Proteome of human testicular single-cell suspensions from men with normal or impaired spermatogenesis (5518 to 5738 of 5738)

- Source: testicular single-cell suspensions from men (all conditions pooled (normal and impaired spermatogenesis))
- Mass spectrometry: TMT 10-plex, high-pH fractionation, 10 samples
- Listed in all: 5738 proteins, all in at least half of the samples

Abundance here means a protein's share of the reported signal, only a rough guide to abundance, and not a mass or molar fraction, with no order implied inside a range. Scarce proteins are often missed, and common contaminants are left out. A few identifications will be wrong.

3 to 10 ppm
- AAK1 [Q2M2I8]
- ABL1 [P00519]
- ACAD10 [Q6JQN1]
- ADSS1 [Q8N142]
- AFF4 [Q9UHB7]
- ANKRD65 [E5RJM6]
- AP4B1 [Q9Y6B7]
- APOB [P04114]
- APOBEC3G [Q9HC16]
- ARHGEF12 [Q9NZN5]
- ARL6IP4 [Q66PJ3]
- ASF1A [Q9Y294]
- ATP2A3 [Q93084]
- ATRAID [Q6UW56]
- AVEN [Q9NQS1]
- B3GLCT [Q6Y288]
- BARGIN/SH3BP1 [Q6ZT62]
- BBS12 [Q6ZW61]
- BLOC1S2 [Q6QNY1]
- BRCA1 [P38398]
- BRD1 [O95696]
- C19orf25 [Q9UFG5]
- CASP3 [P42574]
- CCDC18 [Q5T9S5]
- CCDC185 [Q8N715]
- CCDC77 [Q9BR77]
- CCDC92 [Q53HC0]
- CCDC9B [Q6ZUT6]
- CDC23 [Q9UJX2]
- CDK13 [Q14004]
- CDRT15 [Q96T59]
- CEP170P1 [Q96L14]
- CGREF1 [Q99674]
- CIAO1 [O76071]
- COX18 [Q8N8Q8]
- CPEB2 [Q7Z5Q1]
- CTAG1A [P78358]
- CTTNBP2NL [Q9P2B4]
- CYP1B1 [Q16678]
- CYP2U1 [Q7Z449]
- DCP1A [Q9NPI6]
- DDB2 [Q92466]
- DHPS [P49366]
- DHX37 [Q8IY37]
- DNAAF11 [Q86X45]
- DNAH2 [Q9P225]
- DPEP2 [Q9H4A9]
- DPH2 [Q9BQC3]
- EDNRA [P25101]
- EHBP1L1 [Q8N3D4]
- EIF4EBP1 [Q13541]
- ELOVL5 [Q9NYP7]
- ELP3 [Q9H9T3]
- EMC4 [Q5J8M3]
- EMILIN1 [Q9Y6C2]
- EPG5 [Q9HCE0]
- ERCC5 [P28715]
- FAM120B [Q96EK7]
- FAM133B [Q5BKY9]
- FAM193A/KTN1 [P78312]
- FAM20B [O75063]
- FBXL20 [Q96IG2]
- FBXO15 [Q8NCQ5]
- FBXO6 [Q9NRD1]
- FLVCR2 [Q9UPI3]
- FMO1 [Q01740]
- FYN [P06241]
- GFER [P55789]
- GGACT [Q9BVM4]
- GGNBP2 [Q9H3C7]
- GPAA1 [O43292]
- GTF2A1L [Q9UNN4]
- GXYLT1 [Q4G148]
- HAUS5 [O94927]
- HDAC3 [O15379]
- HIGD1A [Q9Y241]
- HMGA2 [P52926]
- HMGXB4 [Q9UGU5]
- HPS3 [Q969F9]
- IGF2BP3 [O00425]
- ING1 [Q9UK53]
- INTS4 [Q96HW7]
- ITFG1 [Q8TB96]
- JAM3 [Q9BX67]
- JMJD4 [Q9H9V9]
- KDM5B [Q9UGL1]
- KIAA0319L [Q8IZA0]
- KIAA0930 [Q6ICG6]
- KIAA1191 [Q96A73]
- KIF21A [Q7Z4S6]
- KLF9 [Q13886]
- LGALSL [Q3ZCW2]
- LONP2 [Q86WA8]
- LRCH2 [Q5VUJ6]
- LRG1 [P02750]
- LTO1 [Q8WV07]
- LUZP1 [Q86V48]
- MAGEA1 [P43355]
- MAP3K2/MAP3K3 [Q9Y2U5]
- MBP [P02686]
- MBTD1/L3MBTL2 [Q05BQ5]
- MCM3AP [O60318]
- MCU [Q8NE86]
- MED17 [Q9NVC6]
- MENT [Q9BUN1]
- MIS18BP1 [Q6P0N0]
- MME [P08473]
- MRI1 [Q9BV20]
- MROH7 [Q68CQ1]
- MRPS11 [P82912]
- NEMP1 [O14524]
- NFYA [P23511]
- NLRX1 [Q86UT6]
- NOP14 [P78316]
- NUBP2 [Q9Y5Y2]
- ORC6 [Q9Y5N6]
- OVCA2 [Q8WZ82]
- P4HTM [Q9NXG6]
- PAAT [Q9H8K7]
- PBX1/PBX3 [P40424]
- PCGF5 [Q86SE9]
- PCIF1 [Q9H4Z3]
- PEX1 [O43933]
- PHACTR2 [O75167]
- PI4KB [Q9UBF8]
- PIK3CB [P42338]
- PIP5K1A [Q99755]
- PIP5K1C [O60331]
- PLEKHA1 [Q9HB21]
- PLOD2 [O00469]
- PMF1 [Q6P1K2]
- POMGNT2 [Q8NAT1]
- POU2F1 [P14859]
- PPP3CB [P16298]
- PRCP [P42785]
- PRDM2 [Q13029]
- PRIM2 [P49643]
- PRKACB [P22694]
- PTDSS2 [Q9BVG9]
- PTEN [P60484]
- PWP1 [Q13610]
- PXK [Q7Z7A4]
- PYCR2 [Q96C36]
- PYROXD1 [Q8WU10]
- Uncharacterized protein FLJ45252 (Q6ZSR9)
- RAB22A [Q9UL26]
- RAB9B [Q9NP90]
- RADX [Q6NSI4]
- RBM23 [Q86U06]
- RHBDD3 [Q9Y3P4]
- RLIG1 [Q8N999]
- RMND1 [Q9NWS8]
- RNASEH2C [Q8TDP1]
- RNF126 [Q9BV68]
- RPP25 [Q9BUL9]
- RPP38 [P78345]
- RRP36 [Q96EU6]
- RXYLT1 [Q9Y2B1]
- SASS6 [Q6UVJ0]
- SATB2 [Q9UPW6]
- SCD5 [Q86SK9]
- SCN7A [Q01118]
- SEMA7A [O75326]
- SH2B1 [Q9NRF2]
- SMAD2/SMAD3/SMAD9 [Q15796]
- SMAP2 [Q8WU79]
- SMARCAD1 [Q9H4L7]
- SMPD3 [Q9NY59]
- SNX13 [Q9Y5W8]
- SOD3 [P08294]
- SPATA2 [Q9UM82]
- SPEF2 [Q9C093]
- SPIRE1 [Q08AE8]
- SSR3 [Q9UNL2]
- SUOX [P51687]
- SYNGR4 [O95473]
- TCF4/TCF12 [P15884]
- TCP10L [Q8TDR4]
- TIMM10B [Q9Y5J6]
- TIMM17B [O60830]
- TIMM23/TIMM23B [O14925]
- TM9SF1 [O15321]
- TMEM128 [Q5BJH2]
- TMEM30A [Q9NV96]
- TMUB1 [Q9BVT8]
- TNFAIP2 [Q03169]
- TRAF6 [Q9Y4K3]
- TRIM26 [Q12899]
- TRMT2A [Q8IZ69]
- TSSK1B [Q9BXA7]
- TTC7A [Q9ULT0]
- UBE2T [Q9NPD8]
- UBN1 [Q9NPG3]
- UTP3 [Q9NQZ2]
- VMA22 [Q96NT0]
- YPEL5 [P62699]
- ZDHHC5/ZDHHC8 [Q9C0B5]

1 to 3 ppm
- ABTB2 [Q8N961]
- ADCK5 [Q3MIX3]
- ADD2 [P35612]
- BCR [P11274]
- BLTP1 [Q2LD37]
- C2orf42 [Q9NWW7]
- CAMSAP2 [Q08AD1]
- CCNT2 [O60583]
- CLCN3 [P51790]
- CLIC6 [Q96NY7]
- CSAD [Q9Y600]
- ERAL1 [O75616]
- FOXK2 [Q01167]
- MAN2A2 [P49641]
- MAST2 [Q6P0Q8]
- MT-ND4 [P03905]
- NOL8 [Q76FK4]
- PCYT1B [Q9Y5K3]
- RBM47 [A0AV96]
- STAT5B [P51692]
- THADA [Q6YHU6]
- TLR3 [O15455]
- ZNF185 [O15231]

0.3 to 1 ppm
- SP1 [P08047]